SM 18:1;O2/23:0

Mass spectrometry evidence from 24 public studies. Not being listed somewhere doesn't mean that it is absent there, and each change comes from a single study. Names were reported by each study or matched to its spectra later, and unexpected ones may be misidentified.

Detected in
* blood plasma (Homo sapiens)	4 studies
* blood serum (Homo sapiens)	2 studies
* blood plasma (Mus musculus)	2 studies
* cerebellum (Mus musculus)	2 studies
* medulla (Mus musculus)	2 studies
* midbrain (Mus musculus)	2 studies
* pons (Mus musculus)	2 studies
* thalamus (Mus musculus)	2 studies
* skeletal muscle (Danio rerio)	1 study
* dried blood spots (Homo sapiens)	1 study
* bone (Homo sapiens)	1 study
* superior frontal white matter (Homo sapiens)	1 study
* superior parietal white matter (Homo sapiens)	1 study
* temporal cortex (Brodmann area 38) (Homo sapiens)	1 study
* heart (Mus musculus)	1 study
* adrenal gland (Mus musculus)	1 study
* brain (Mus musculus)	1 study
* brown adipose tissue (Mus musculus)	1 study
* ear skin (Mus musculus)	1 study
* kidney (Mus musculus)	1 study
* liver (Mus musculus)	1 study
* skeletal muscle (Mus musculus)	1 study
* testis (Mus musculus)	1 study
* white adipose tissue (Mus musculus)	1 study
* cerebral cortex (Mus musculus)	1 study
* hippocampus (Mus musculus)	1 study
* hypothalamus (Mus musculus)	1 study
* olfactory bulb (Mus musculus)	1 study
* basal ganglia (Mus musculus)	1 study
* lung (Mus musculus)	1 study
* lung (Mus musculus with Mycobacterium tuberculosis)	1 study
* inguinal adipose tissue (Mus musculus)	1 study
* perigonadal adipose tissue (Mus musculus)	1 study
* mPDAC1 cells (Mus musculus)	1 study
* pancreatic cancer cells (Mus musculus)	1 study
* cerebrum (Mus musculus)	1 study
* spinal cord (Mus musculus)	1 study

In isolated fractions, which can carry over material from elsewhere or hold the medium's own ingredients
* corpus luteum, lipid droplets (Bos taurus)	1 study
* frontal cortex, extracellular vesicles (Homo sapiens)	1 study
* heart, mitochondria (Mus musculus)	1 study

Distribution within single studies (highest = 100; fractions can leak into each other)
* Mus musculus: medulla 100, pons 82, thalamus 59, midbrain 43, down to olfactory bulb 18

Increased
* pansteatitis vs healthy, in males — adipose tissue of wild-caught male Mozambique tilapia from Loskop Dam — 3.1× (n=9)

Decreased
* 12 weeks after Mycobacterium tuberculosis infection vs uninfected — lung of adult female BALB/c mice — 1.5× (n=5)